== Oryctolagus cuniculus PREP (Prolyl endopeptidase) ==

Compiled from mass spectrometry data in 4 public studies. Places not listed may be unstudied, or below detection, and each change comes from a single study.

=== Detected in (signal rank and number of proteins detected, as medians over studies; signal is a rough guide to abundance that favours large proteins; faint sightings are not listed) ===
heart left ventricle [#280 of 4300 (1 study)]
seminal plasma [#220 of 460 (1 study)]
liver (Oryctolagus cuniculus with Rabbit haemorrhagic disease virus) [#520 of 1200 (1 study)]
liver [#610 of 1100 (1 study)]

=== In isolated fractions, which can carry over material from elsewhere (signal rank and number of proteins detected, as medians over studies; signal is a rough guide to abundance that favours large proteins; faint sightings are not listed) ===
sperm, membranes [#180 of 680 (1 study)]
brain, extracellular vesicles [#300 of 1600 (1 study)]